## rpl35.L (60S ribosomal protein L35) in Xenopus laevis

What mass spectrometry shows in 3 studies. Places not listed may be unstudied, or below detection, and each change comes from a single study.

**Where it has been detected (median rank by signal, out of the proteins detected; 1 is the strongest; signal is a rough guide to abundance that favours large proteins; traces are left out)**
* oocytes | #79 of 5100 (1 study)
* blastomeres | #26 of 100 (1 study)

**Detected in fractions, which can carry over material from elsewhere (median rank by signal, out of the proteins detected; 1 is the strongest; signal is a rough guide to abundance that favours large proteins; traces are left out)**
* egg extract, sucrose gradient fraction | #580 of 2000 (1 study)